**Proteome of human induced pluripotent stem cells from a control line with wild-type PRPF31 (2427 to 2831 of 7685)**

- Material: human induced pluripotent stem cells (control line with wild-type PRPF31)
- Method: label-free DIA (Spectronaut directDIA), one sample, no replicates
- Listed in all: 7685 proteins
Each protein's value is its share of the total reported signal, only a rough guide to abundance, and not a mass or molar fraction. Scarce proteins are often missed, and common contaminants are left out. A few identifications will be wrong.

2427. SPAG7 – Sperm-associated antigen 7 [39 ppm]
2428. MRPS9 – Small ribosomal subunit protein uS9m [39 ppm]
2429. MRPL14 – Large ribosomal subunit protein uL14m [39 ppm]
2430. TOR1AIP2 – Torsin-1A-interacting protein 2 [39 ppm]
2431. PCM1 – Pericentriolar material 1 protein [39 ppm]
2432. DIDO1 – Death-inducer obliterator 1 [39 ppm]
2433. GLA – Alpha-galactosidase A [39 ppm]
2434. EXOC7 – Exocyst complex component 7 [39 ppm]
2435. EHMT1 – Histone-lysine N-methyltransferase EHMT1 [39 ppm]
2436. MAP2K6 – Dual specificity mitogen-activated protein kinase kinase 6 [39 ppm]
2437. EIF2B2 – Translation initiation factor eIF2B subunit beta [39 ppm]
2438. MPZL1 – Myelin protein zero-like protein 1 [39 ppm]
2439. ANAPC7 – Anaphase-promoting complex subunit 7 [39 ppm]
2440. USP8 – Ubiquitin carboxyl-terminal hydrolase 8 [39 ppm]
2441. NDUFA3 – NADH dehydrogenase [ubiquinone] 1 alpha subcomplex subunit 3 [39 ppm]
2442. TRMT1 – tRNA (guanine(26)-N(2))-dimethyltransferase [39 ppm]
2443. LRP1 – Prolow-density lipoprotein receptor-related protein 1 [39 ppm]
2444. BPTF – Nucleosome-remodeling factor subunit BPTF [39 ppm]
2445. POLA1 – DNA polymerase alpha catalytic subunit [39 ppm]
2446. MPG – DNA-3-methyladenine glycosylase [39 ppm]
2447. MRE11 – Double-strand break repair protein MRE11 [39 ppm]
2448. XAB2 – Pre-mRNA-splicing factor SYF1 [39 ppm]
2449. CIAO2B – Cytosolic iron-sulfur assembly component 2B [38 ppm]
2450. DDX10 – Probable ATP-dependent RNA helicase DDX10 [38 ppm]
2451. ECH1 – Delta(3,5)-Delta(2,4)-dienoyl-CoA isomerase, mitochondrial [38 ppm]
2452. TMT1A – Thiol S-methyltransferase TMT1A [38 ppm]
2453. ZNF483 – Zinc finger protein 483 [38 ppm]
2454. PCCA – Propionyl-CoA carboxylase alpha chain, mitochondrial [38 ppm]
2455. PAWR – PRKC apoptosis WT1 regulator protein [38 ppm]
2456. HEBP2 – Heme-binding protein 2 [38 ppm]
2457. SAAL1 – Protein SAAL1 [38 ppm]
2458. TRIM33 – E3 ubiquitin-protein ligase TRIM33 [38 ppm]
2459. NDUFC2 – NADH dehydrogenase [ubiquinone] 1 subunit C2 [38 ppm]
2460. WDFY1 – WD repeat and FYVE domain-containing protein 1 [38 ppm]
2461. NKTR – NK-tumor recognition protein [38 ppm]
2462. BSCL2 – Seipin [38 ppm]
2463. GBF1 – Golgi-specific brefeldin A-resistance guanine nucleotide exchange factor 1 [38 ppm]
2464. NXF1 – Nuclear RNA export factor 1 [38 ppm]
2465. NME3 – Nucleoside diphosphate kinase 3 [38 ppm]
2466. LYAR – Cell growth-regulating nucleolar protein [38 ppm]
2467. MRPL10 – Large ribosomal subunit protein uL10m [38 ppm]
2468. OGFOD1 – Prolyl 3-hydroxylase OGFOD1 [38 ppm]
2469. CYB5R2 – NADH-cytochrome b5 reductase 2 [38 ppm]
2470. PELO – Protein pelota homolog [38 ppm]
2471. IPO11 – Importin-11 [38 ppm]
2472. AKAP17A – A-kinase anchor protein 17A [38 ppm]
2473. THOC5 – THO complex subunit 5 [38 ppm]
2474. TRAPPC5 – Trafficking protein particle complex subunit 5 [38 ppm]
2475. LAMC1 – Laminin subunit gamma-1 [38 ppm]
2476. CCDC25 – Coiled-coil domain-containing protein 25 [38 ppm]
2477. ARAP1 – Arf-GAP with Rho-GAP domain, ANK repeat and PH domain-containing protein 1 [38 ppm]
2478. CHUK – Inhibitor of nuclear factor kappa-B kinase subunit alpha [38 ppm]
2479. TP53I3 – Quinone oxidoreductase PIG3 [38 ppm]
2480. HMBS – Porphobilinogen deaminase [38 ppm]
2481. NKRF – NF-kappa-B-repressing factor [38 ppm]
2482. NUDT16 – U8 snoRNA-decapping enzyme [38 ppm]
2483. CTSB – Cathepsin B [38 ppm]
2484. CECR2 – Chromatin remodeling regulator CECR2 [38 ppm]
2485. ATP6AP1 – V-type proton ATPase subunit S1 [38 ppm]
2486. AK3 – GTP:AMP phosphotransferase AK3, mitochondrial [38 ppm]
2487. MAN2A1 – Alpha-mannosidase 2 [38 ppm]
2488. ILKAP – Integrin-linked kinase-associated serine/threonine phosphatase 2C [38 ppm]
2489. FTO – Alpha-ketoglutarate-dependent dioxygenase FTO [38 ppm]
2490. GSK3B – Glycogen synthase kinase-3 beta [37 ppm]
2491. CSK – Tyrosine-protein kinase CSK [37 ppm]
2492. SLC35B2 – Adenosine 3'-phospho 5'-phosphosulfate transporter 1 [37 ppm]
2493. VAMP8 – Vesicle-associated membrane protein 8 [37 ppm]
2494. VPS33A – Vacuolar protein sorting-associated protein 33A [37 ppm]
2495. SDAD1 – Protein SDA1 homolog [37 ppm]
2496. CWF19L1 – CWF19-like protein 1 [37 ppm]
2497. METTL3 – N(6)-adenosine-methyltransferase catalytic subunit METTL3 [37 ppm]
2498. LEMD2 – LEM domain-containing protein 2 [37 ppm]
2499. SENP3 – Sentrin-specific protease 3 [37 ppm]
2500. ARFGAP2 – ADP-ribosylation factor GTPase-activating protein 2 [37 ppm]
2501. TAMM41 – Phosphatidate cytidylyltransferase, mitochondrial [37 ppm]
2502. STXBP1 – Syntaxin-binding protein 1 [37 ppm]
2503. SUPT4H1 – Transcription elongation factor SPT4 [37 ppm]
2504. WASHC5 – WASH complex subunit 5 [37 ppm]
2505. MRPL24 – Large ribosomal subunit protein uL24m [37 ppm]
2506. POLR1E – DNA-directed RNA polymerase I subunit RPA49 [37 ppm]
2507. MFF – Mitochondrial fission factor [37 ppm]
2508. MRPL39 – Large ribosomal subunit protein mL39 [37 ppm]
2509. LAMTOR1 – Ragulator complex protein LAMTOR1 [37 ppm]
2510. RNF2 – E3 ubiquitin-protein ligase RING2 [37 ppm]
2511. POLD3 – DNA polymerase delta subunit 3 [37 ppm]
2512. CD46 – Membrane cofactor protein [37 ppm]
2513. FNTA – Protein farnesyltransferase/geranylgeranyltransferase type-1 subunit alpha [37 ppm]
2514. EMC3 – ER membrane protein complex subunit 3 [37 ppm]
2515. PLOD1 – Procollagen-lysine,2-oxoglutarate 5-dioxygenase 1 [37 ppm]
2516. NUP35 – Nucleoporin NUP35 [37 ppm]
2517. ASCC3 – Activating signal cointegrator 1 complex subunit 3 [37 ppm]
2518. NUMB – Protein numb homolog [37 ppm]
2519. NUP188 – Nucleoporin NUP188 [37 ppm]
2520. GMNN – Geminin [37 ppm]
2521. SHMT1 – Serine hydroxymethyltransferase, cytosolic [37 ppm]
2522. MORC3 – MORC family CW-type zinc finger protein 3 [37 ppm]
2523. PUDP – Pseudouridine-5'-phosphatase [37 ppm]
2524. PKN1 – Serine/threonine-protein kinase N1 [37 ppm]
2525. SF1 – Splicing factor 1 [37 ppm]
2526. ASAH1 – Acid ceramidase [37 ppm]
2527. HACL1 – 2-hydroxyacyl-CoA lyase 1 [37 ppm]
2528. PPAN – Suppressor of SWI4 1 homolog [37 ppm]
2529. REEP5 – Receptor expression-enhancing protein 5 [37 ppm]
2530. TRIM25 – E3 ubiquitin/ISG15 ligase TRIM25 [37 ppm]
2531. METTL16 – RNA N(6)-adenosine-methyltransferase METTL16 [37 ppm]
2532. GNA11 – Guanine nucleotide-binding protein subunit alpha-11 [37 ppm]
2533. CD320 – CD320 antigen [37 ppm]
2534. COA3 – Cytochrome c oxidase assembly factor 3 homolog, mitochondrial [37 ppm]
2535. MYDGF – Myeloid-derived growth factor [37 ppm]
2536. CD151 – CD151 antigen [37 ppm]
2537. SYNGR2 – Synaptogyrin-2 [37 ppm]
2538. GOLPH3 – Golgi phosphoprotein 3 [36 ppm]
2539. EPS15L1 – Epidermal growth factor receptor substrate 15-like 1 [36 ppm]
2540. NOPCHAP1 – NOP protein chaperone 1 [36 ppm]
2541. MFSD10 – Major facilitator superfamily domain-containing protein 10 [36 ppm]
2542. PDE12 – 2',5'-phosphodiesterase 12 [36 ppm]
2543. NAA20 – N-alpha-acetyltransferase 20 [36 ppm]
2544. SMARCD2 – SWI/SNF-related matrix-associated actin-dependent regulator of chromatin subfamily D member 2 [36 ppm]
2545. HDDC2 – 5'-deoxynucleotidase HDDC2 [36 ppm]
2546. MYH14 – Myosin-14 [36 ppm]
2547. TAB1 – TGF-beta-activated kinase 1 and MAP3K7-binding protein 1 [36 ppm]
2548. POLR2D – DNA-directed RNA polymerase II subunit RPB4 [36 ppm]
2549. SCYL2 – SCY1-like protein 2 [36 ppm]
2550. NDUFAF4 – NADH dehydrogenase [ubiquinone] 1 alpha subcomplex assembly factor 4 [36 ppm]
2551. MAPK14 – Mitogen-activated protein kinase 14 [36 ppm]
2552. GEMIN4 – Gem-associated protein 4 [36 ppm]
2553. DLG3 – Disks large homolog 3 [36 ppm]
2554. WASF2 – Actin-binding protein WASF2 [36 ppm]
2555. ANOS1 – Anosmin-1 [36 ppm]
2556. RSF1 – Remodeling and spacing factor 1 [36 ppm]
2557. FKBP11 – Peptidyl-prolyl cis-trans isomerase FKBP11 [36 ppm]
2558. ZC3H14 – Zinc finger CCCH domain-containing protein 14 [36 ppm]
2559. ABHD12 – Lysophosphatidylserine lipase ABHD12 [36 ppm]
2560. SIRT1 – NAD-dependent protein deacetylase sirtuin-1 [36 ppm]
2561. IDH3B – Isocitrate dehydrogenase [NAD] subunit beta, mitochondrial [36 ppm]
2562. GLB1 – Beta-galactosidase [36 ppm]
2563. NDUFB5 – NADH dehydrogenase [ubiquinone] 1 beta subcomplex subunit 5, mitochondrial [36 ppm]
2564. NT5DC3 – 5'-nucleotidase domain-containing protein 3 [36 ppm]
2565. PPP2R1B – Serine/threonine-protein phosphatase 2A 65 kDa regulatory subunit A beta isoform [36 ppm]
2566. KLC2 – Kinesin light chain 2 [36 ppm]
2567. PAF1 – RNA polymerase II-associated factor 1 homolog [36 ppm]
2568. SETD3 – Actin-histidine N-methyltransferase [36 ppm]
2569. CUL5 – Cullin-5 [36 ppm]
2570. MAPKAPK2 – MAP kinase-activated protein kinase 2 [36 ppm]
2571. STOM – Stomatin [36 ppm]
2572. PIH1D1 – PIH1 domain-containing protein 1 [36 ppm]
2573. SCARB2 – Lysosome membrane protein 2 [36 ppm]
2574. CASP6 – Caspase-6 [36 ppm]
2575. DBT – Lipoamide acyltransferase component of branched-chain alpha-keto acid dehydrogenase complex, mitochondrial [36 ppm]
2576. HDHD2 – Haloacid dehalogenase-like hydrolase domain-containing protein 2 [35 ppm]
2577. MRPL27 – Large ribosomal subunit protein bL27m [35 ppm]
2578. EXOC5 – Exocyst complex component 5 [35 ppm]
2579. COA7 – Cytochrome c oxidase assembly factor 7 [35 ppm]
2580. PCDH1 – Protocadherin-1 [35 ppm]
2581. ECD – Protein ecdysoneless homolog [35 ppm]
2582. COX7A2L – Cytochrome c oxidase subunit 7A2-like, mitochondrial [35 ppm]
2583. MTA2 – Metastasis-associated protein MTA2 [35 ppm]
2584. APPL1 – DCC-interacting protein 13-alpha [35 ppm]
2585. SPART – Spartin [35 ppm]
2586. MAD1L1 – Mitotic spindle assembly checkpoint protein MAD1 [35 ppm]
2587. UBAP2 – Ubiquitin-associated protein 2 [35 ppm]
2588. SAP30 – Histone deacetylase complex subunit SAP30 [35 ppm]
2589. NUDT3 – Diphosphoinositol polyphosphate phosphohydrolase 1 [35 ppm]
2590. RAP1GDS1 – Rap1 GTPase-GDP dissociation stimulator 1 [35 ppm]
2591. ARID2 – AT-rich interactive domain-containing protein 2 [35 ppm]
2592. PHIP – PH-interacting protein [35 ppm]
2593. DHRS7 – Dehydrogenase/reductase SDR family member 7 [35 ppm]
2594. PPM1H – Protein phosphatase 1H [35 ppm]
2595. THOC1 – THO complex subunit 1 [35 ppm]
2596. NFU1 – NFU1 iron-sulfur cluster scaffold homolog, mitochondrial [35 ppm]
2597. ZFPL1 – Zinc finger protein-like 1 [35 ppm]
2598. SMAD1 – Mothers against decapentaplegic homolog 1 [35 ppm]
2599. UBE2H – Ubiquitin-conjugating enzyme E2 H [35 ppm]
2600. VPS28 – Vacuolar protein sorting-associated protein 28 homolog [35 ppm]
2601. ACSS2 – Acetyl-coenzyme A synthetase, cytoplasmic [35 ppm]
2602. MEPCE – 7SK snRNA methylphosphate capping enzyme [35 ppm]
2603. GRIPAP1 – GRIP1-associated protein 1 [35 ppm]
2604. GJA1 – Gap junction alpha-1 protein [35 ppm]
2605. RAF1 – RAF proto-oncogene serine/threonine-protein kinase [35 ppm]
2606. UTP6 – U3 small nucleolar RNA-associated protein 6 homolog [35 ppm]
2607. MSI2 – RNA-binding protein Musashi homolog 2 [35 ppm]
2608. PRRC1 – Protein PRRC1 [35 ppm]
2609. SENP2 – Sentrin-specific protease 2 [35 ppm]
2610. SMAD2 – Mothers against decapentaplegic homolog 2 [35 ppm]
2611. FADS1 – Acyl-CoA (8-3)-desaturase [35 ppm]
2612. PSME4 – Proteasome activator complex subunit 4 [35 ppm]
2613. MID1 – E3 ubiquitin-protein ligase Midline-1 [35 ppm]
2614. LEO1 – RNA polymerase-associated protein LEO1 [35 ppm]
2615. UBFD1 – Ubiquitin domain-containing protein UBFD1 [35 ppm]
2616. HEBP1 – Heme-binding protein 1 [35 ppm]
2617. SLC6A6 – Sodium- and chloride-dependent taurine transporter [35 ppm]
2618. CCDC43 – Coiled-coil domain-containing protein 43 [35 ppm]
2619. UTRN – Utrophin [35 ppm]
2620. MRPS5 – Small ribosomal subunit protein uS5m [35 ppm]
2621. PAM16 – Mitochondrial import inner membrane translocase subunit TIM16 [35 ppm]
2622. ANO10 – Anoctamin-10 [35 ppm]
2623. STXBP3 – Syntaxin-binding protein 3 [35 ppm]
2624. INTS11 – Integrator complex subunit 11 [35 ppm]
2625. NQO1 – NAD(P)H dehydrogenase [quinone] 1 [35 ppm]
2626. MRPS35 – Small ribosomal subunit protein mS35 [35 ppm]
2627. NECTIN2 – Nectin-2 [35 ppm]
2628. NIPBL – Nipped-B-like protein [34 ppm]
2629. MRPL43 – Large ribosomal subunit protein mL43 [34 ppm]
2630. RBM19 – Probable RNA-binding protein 19 [34 ppm]
2631. NDUFB9 – NADH dehydrogenase [ubiquinone] 1 beta subcomplex subunit 9 [34 ppm]
2632. MAVS – Mitochondrial antiviral-signaling protein [34 ppm]
2633. MAK16 – Protein MAK16 homolog [34 ppm]
2634. NAT14 – Probable N-acetyltransferase 14 [34 ppm]
2635. RBM47 – RNA-binding protein 47 [34 ppm]
2636. PML – Protein PML [34 ppm]
2637. NUDCD2 – NudC domain-containing protein 2 [34 ppm]
2638. RPRD1A – Regulation of nuclear pre-mRNA domain-containing protein 1A [34 ppm]
2639. ATP6V0A1 – V-type proton ATPase 116 kDa subunit a 1 [34 ppm]
2640. AAMDC – Mth938 domain-containing protein [34 ppm]
2641. RACGAP1 – Rac GTPase-activating protein 1 [34 ppm]
2642. HDGFL2 – Hepatoma-derived growth factor-related protein 2 [34 ppm]
2643. FAM50A – Protein FAM50A [34 ppm]
2644. RRP15 – RRP15-like protein [34 ppm]
2645. ABCD3 – ATP-binding cassette sub-family D member 3 [34 ppm]
2646. LAMTOR3 – Ragulator complex protein LAMTOR3 [34 ppm]
2647. ZNF93 – Zinc finger protein 93 [34 ppm]
2648. HEXA – Beta-hexosaminidase subunit alpha [34 ppm]
2649. CPT2 – Carnitine O-palmitoyltransferase 2, mitochondrial [34 ppm]
2650. ACBD6 – Acyl-CoA-binding domain-containing protein 6 [34 ppm]
2651. UBE2S – Ubiquitin-conjugating enzyme E2 S [34 ppm]
2652. ASCC1 – Activating signal cointegrator 1 complex subunit 1 [34 ppm]
2653. MINPP1 – Multiple inositol polyphosphate phosphatase 1 [34 ppm]
2654. CHP1 – Calcineurin B homologous protein 1 [34 ppm]
2655. SUPV3L1 – ATP-dependent RNA helicase SUPV3L1, mitochondrial [34 ppm]
2656. SHPK – Sedoheptulokinase [34 ppm]
2657. NDUFAF7 – Protein arginine methyltransferase NDUFAF7, mitochondrial [34 ppm]
2658. PXN – Paxillin [34 ppm]
2659. MCL1 – Induced myeloid leukemia cell differentiation protein Mcl-1 [34 ppm]
2660. SH3GLB2 – Endophilin-B2 [34 ppm]
2661. CHEK2 – Serine/threonine-protein kinase Chk2 [34 ppm]
2662. ZHX2 – Zinc fingers and homeoboxes protein 2 [34 ppm]
2663. ELMOD2 – ELMO domain-containing protein 2 [34 ppm]
2664. ATP6V1D – V-type proton ATPase subunit D [34 ppm]
2665. GLRX5 – Glutaredoxin-related protein 5, mitochondrial [34 ppm]
2666. PITHD1 – PITH domain-containing protein 1 [34 ppm]
2667. CFAP20 – Cilia- and flagella-associated protein 20 [34 ppm]
2668. ATP6V1E2 – V-type proton ATPase subunit E 2 [34 ppm]
2669. RAB3B – Ras-related protein Rab-3B [34 ppm]
2670. TMX3 – Protein disulfide-isomerase TMX3 [34 ppm]
2671. SEC24A – Protein transport protein Sec24A [34 ppm]
2672. BCAM – Basal cell adhesion molecule [34 ppm]
2673. PNKP – Bifunctional polynucleotide phosphatase/kinase [34 ppm]
2674. PDPR – Pyruvate dehydrogenase phosphatase regulatory subunit, mitochondrial [34 ppm]
2675. CLPTM1L – Lipid scramblase CLPTM1L [33 ppm]
2676. GTF2B – Transcription initiation factor IIB [33 ppm]
2677. CLTB – Clathrin light chain B [33 ppm]
2678. SCPEP1 – Retinoid-inducible serine carboxypeptidase [33 ppm]
2679. S100A10 – Protein S100-A10 [33 ppm]
2680. MGME1 – Mitochondrial genome maintenance exonuclease 1 [33 ppm]
2681. GM2A – Ganglioside GM2 activator [33 ppm]
2682. EXOC4 – Exocyst complex component 4 [33 ppm]
2683. ZNRD2 – Protein ZNRD2 [33 ppm]
2684. SNTB2 – Beta-2-syntrophin [33 ppm]
2685. EIF2B4 – Translation initiation factor eIF2B subunit delta [33 ppm]
2686. ACAD9 – Complex I assembly factor ACAD9, mitochondrial [33 ppm]
2687. AGRN – Agrin [33 ppm]
2688. HTT – Huntingtin [33 ppm]
2689. MPHOSPH10 – U3 small nucleolar ribonucleoprotein protein MPP10 [33 ppm]
2690. AKAP8 – A-kinase anchor protein 8 [33 ppm]
2691. POLR2H – DNA-directed RNA polymerases I, II, and III subunit RPABC3 [33 ppm]
2692. GDI1 – Rab GDP dissociation inhibitor alpha [33 ppm]
2693. PPP4R1 – Serine/threonine-protein phosphatase 4 regulatory subunit 1 [33 ppm]
2694. DAG1 – Dystroglycan 1 [33 ppm]
2695. GNL1 – Guanine nucleotide-binding protein-like 1 [33 ppm]
2696. DLG1 – Disks large homolog 1 [33 ppm]
2697. BRD3 – Bromodomain-containing protein 3 [33 ppm]
2698. BCL2L1 – Bcl-2-like protein 1 [33 ppm]
2699. MIA3 – Transport and Golgi organization protein 1 homolog [33 ppm]
2700. PRMT3 – Protein arginine N-methyltransferase 3 [33 ppm]
2701. ABT1 – Activator of basal transcription 1 [33 ppm]
2702. USP48 – Ubiquitin carboxyl-terminal hydrolase 48 [33 ppm]
2703. PDCL – Phosducin-like protein [33 ppm]
2704. SKIC2 – Superkiller complex protein 2 [33 ppm]
2705. SRRM1 – Serine/arginine repetitive matrix protein 1 [33 ppm]
2706. PAK4 – Serine/threonine-protein kinase PAK 4 [33 ppm]
2707. PLOD3 – Multifunctional procollagen lysine hydroxylase and glycosyltransferase LH3 [33 ppm]
2708. HBS1L – HBS1-like protein [33 ppm]
2709. HMGA2 – High mobility group protein HMGI-C [33 ppm]
2710. NDC80 – Kinetochore protein NDC80 homolog [33 ppm]
2711. SUCLG1 – Succinate--CoA ligase [ADP/GDP-forming] subunit alpha, mitochondrial [33 ppm]
2712. POP1 – Ribonucleases P/MRP protein subunit POP1 [33 ppm]
2713. WDR82 – WD repeat-containing protein 82 [33 ppm]
2714. NSUN5 – 28S rRNA (cytosine-C(5))-methyltransferase [33 ppm]
2715. ELP2 – Elongator complex protein 2 [33 ppm]
2716. NDUFS4 – NADH dehydrogenase [ubiquinone] iron-sulfur protein 4, mitochondrial [33 ppm]
2717. TP53I11 – Tumor protein p53-inducible protein 11 [33 ppm]
2718. HMGCR – 3-hydroxy-3-methylglutaryl-coenzyme A reductase [33 ppm]
2719. RRM2B – Ribonucleoside-diphosphate reductase subunit M2 B [33 ppm]
2720. TRIM71 – E3 ubiquitin-protein ligase TRIM71 [33 ppm]
2721. MEAK7 – MTOR-associated protein MEAK7 [33 ppm]
2722. NUP43 – Nucleoporin Nup43 [32 ppm]
2723. COASY – Bifunctional coenzyme A synthase [32 ppm]
2724. VCAN – Versican core protein [32 ppm]
2725. ZBTB33 – Transcriptional regulator Kaiso [32 ppm]
2726. OFD1 – Centriole and centriolar satellite protein OFD1 [32 ppm]
2727. SPC24 – Kinetochore protein Spc24 [32 ppm]
2728. CDC34 – Ubiquitin-conjugating enzyme E2 R1 [32 ppm]
2729. BUB1 – Mitotic checkpoint serine/threonine-protein kinase BUB1 [32 ppm]
2730. PTPN23 – Tyrosine-protein phosphatase non-receptor type 23 [32 ppm]
2731. CA14 – Carbonic anhydrase 14 [32 ppm]
2732. SWAP70 – Switch-associated protein 70 [32 ppm]
2733. ATP5MJ – ATP synthase F(0) complex subunit j, mitochondrial [32 ppm]
2734. SMARCC2 – SWI/SNF complex subunit SMARCC2 [32 ppm]
2735. MAN2B1 – Lysosomal alpha-mannosidase [32 ppm]
2736. COX20 – Cytochrome c oxidase assembly protein COX20, mitochondrial [32 ppm]
2737. FOXRED1 – FAD-dependent oxidoreductase domain-containing protein 1 [32 ppm]
2738. RWDD4 – RWD domain-containing protein 4 [32 ppm]
2739. CDC16 – Cell division cycle protein 16 homolog [32 ppm]
2740. NFYC – Nuclear transcription factor Y subunit gamma [32 ppm]
2741. THOC7 – THO complex subunit 7 [32 ppm]
2742. QTRT1 – Queuine tRNA-ribosyltransferase catalytic subunit 1 [32 ppm]
2743. CHAF1A – Chromatin assembly factor 1 subunit A [32 ppm]
2744. ANKZF1 – tRNA endonuclease ANKZF1 [32 ppm]
2745. RRP36 – Ribosomal RNA processing protein 36 homolog [32 ppm]
2746. SNRNP27 – U4/U6.U5 small nuclear ribonucleoprotein 27 kDa protein [32 ppm]
2747. RWDD1 – RWD domain-containing protein 1 [32 ppm]
2748. GPATCH4 – G patch domain-containing protein 4 [32 ppm]
2749. AKT1 – RAC-alpha serine/threonine-protein kinase [32 ppm]
2750. TTK – Dual specificity protein kinase TTK [32 ppm]
2751. BAIAP2L1 – BAR/IMD domain-containing adapter protein 2-like 1 [32 ppm]
2752. AFF1 – AF4/FMR2 family member 1 [32 ppm]
2753. CLP1 – Polyribonucleotide 5'-hydroxyl-kinase Clp1 [32 ppm]
2754. GALNT1 – Polypeptide N-acetylgalactosaminyltransferase 1 [32 ppm]
2755. MEAF6 – Chromatin modification-related protein MEAF6 [32 ppm]
2756. SAP130 – Histone deacetylase complex subunit SAP130 [32 ppm]
2757. UBL4A – Ubiquitin-like protein 4A [32 ppm]
2758. NEMF – Ribosome quality control complex subunit NEMF [32 ppm]
2759. NUDT1 – Oxidized purine nucleoside triphosphate hydrolase [32 ppm]
2760. SELENBP1 – Methanethiol oxidase [32 ppm]
2761. NDUFV2 – NADH dehydrogenase [ubiquinone] flavoprotein 2, mitochondrial [32 ppm]
2762. KIFBP – KIF-binding protein [32 ppm]
2763. TWF1 – Twinfilin-1 [32 ppm]
2764. GOLGA2 – Golgin subfamily A member 2 [32 ppm]
2765. CA2 – Carbonic anhydrase 2 [32 ppm]
2766. GYS1 – Glycogen [starch] synthase, muscle [31 ppm]
2767. ZNF532 – Zinc finger protein 532 [31 ppm]
2768. PSME3IP1 – PSME3-interacting protein [31 ppm]
2769. YTHDF2 – YTH domain-containing family protein 2 [31 ppm]
2770. DMAC1 – Distal membrane-arm assembly complex protein 1 [31 ppm]
2771. DR1 – Protein Dr1 [31 ppm]
2772. EIF2D – Eukaryotic translation initiation factor 2D [31 ppm]
2773. NDUFA7 – NADH dehydrogenase [ubiquinone] 1 alpha subcomplex subunit 7 [31 ppm]
2774. CGGBP1 – CGG triplet repeat-binding protein 1 [31 ppm]
2775. TRAPPC4 – Trafficking protein particle complex subunit 4 [31 ppm]
2776. IFT25 – Intraflagellar transport protein 25 homolog [31 ppm]
2777. CHRAC1 – Chromatin accessibility complex protein 1 [31 ppm]
2778. ORC4 – Origin recognition complex subunit 4 [31 ppm]
2779. NOL10 – Nucleolar protein 10 [31 ppm]
2780. TMEM205 – Transmembrane protein 205 [31 ppm]
2781. RMDN3 – Regulator of microtubule dynamics protein 3 [31 ppm]
2782. FANCI – Fanconi anemia group I protein [31 ppm]
2783. COPS7A – COP9 signalosome complex subunit 7a [31 ppm]
2784. UBXN4 – UBX domain-containing protein 4 [31 ppm]
2785. RAB4A – Ras-related protein Rab-4A [31 ppm]
2786. ATAD1 – Outer mitochondrial transmembrane helix translocase [31 ppm]
2787. CTCF – Transcriptional repressor CTCF [31 ppm]
2788. PDXK – Pyridoxal kinase [31 ppm]
2789. TIMELESS – Protein timeless homolog [31 ppm]
2790. ITGAV – Integrin alpha-V [31 ppm]
2791. CERS4 – Ceramide synthase 4 [31 ppm]
2792. POGLUT2 – Protein O-glucosyltransferase 2 [31 ppm]
2793. ARHGAP8 – Rho GTPase-activating protein 8 [31 ppm]
2794. TAF7 – Transcription initiation factor TFIID subunit 7 [31 ppm]
2795. PALM2AKAP2 – PALM2-AKAP2 fusion protein [31 ppm]
2796. RBM15 – RNA-binding protein 15 [31 ppm]
2797. SORT1 – Sortilin [31 ppm]
2798. STRIP1 – Striatin-interacting protein 1 [31 ppm]
2799. FHL1 – Four and a half LIM domains protein 1 [31 ppm]
2800. RBX1 – E3 ubiquitin-protein ligase RBX1 [31 ppm]
2801. RNF126 – E3 ubiquitin-protein ligase RNF126 [31 ppm]
2802. EXOSC3 – Exosome complex component RRP40 [31 ppm]
2803. TUBGCP2 – Gamma-tubulin complex component 2 [31 ppm]
2804. TUSC3 – Dolichyl-diphosphooligosaccharide--protein glycosyltransferase subunit TUSC3 [31 ppm]
2805. BRAT1 – Integrator complex assembly factor BRAT1 [31 ppm]
2806. QTRT2 – Queuine tRNA-ribosyltransferase accessory subunit 2 [31 ppm]
2807. AK6 – Adenylate kinase isoenzyme 6 [31 ppm]
2808. CKS2 – Cyclin-dependent kinases regulatory subunit 2 [31 ppm]
2809. CPS1 – Carbamoyl-phosphate synthase [ammonia], mitochondrial [31 ppm]
2810. ATRX – Transcriptional regulator ATRX [31 ppm]
2811. SDF2L1 – Stromal cell-derived factor 2-like protein 1 [31 ppm]
2812. CDC42BPB – Serine/threonine-protein kinase MRCK beta [31 ppm]
2813. RPS6KA1 – Ribosomal protein S6 kinase alpha-1 [31 ppm]
2814. TAF9 – Transcription initiation factor TFIID subunit 9 [31 ppm]
2815. PDZD11 – PDZ domain-containing protein 11 [31 ppm]
2816. CMTR1 – Cap-specific mRNA (nucleoside-2'-O-)-methyltransferase 1 [31 ppm]
2817. MORF4L1 – Mortality factor 4-like protein 1 [31 ppm]
2818. SLK – STE20-like serine/threonine-protein kinase [31 ppm]
2819. NT5DC1 – 5'-nucleotidase domain-containing protein 1 [31 ppm]
2820. CARMIL1 – F-actin-uncapping protein LRRC16A [30 ppm]
2821. BCAS2 – Pre-mRNA-splicing factor SPF27 [30 ppm]
2822. AGFG1 – Arf-GAP domain and FG repeat-containing protein 1 [30 ppm]
2823. LCP1 – Plastin-2 [30 ppm]
2824. NECAP2 – Adaptin ear-binding coat-associated protein 2 [30 ppm]
2825. MOV10 – Helicase MOV-10 [30 ppm]
2826. CIAO2A – Cytosolic iron-sulfur assembly component 2A [30 ppm]
2827. CEP170 – Centrosomal protein of 170 kDa [30 ppm]
2828. NELFA – Negative elongation factor A [30 ppm]
2829. ARFGAP1 – ADP-ribosylation factor GTPase-activating protein 1 [30 ppm]
2830. RBFOX2 – RNA binding protein fox-1 homolog 2 [30 ppm]
2831. RNASEH2C – Ribonuclease H2 subunit C [30 ppm]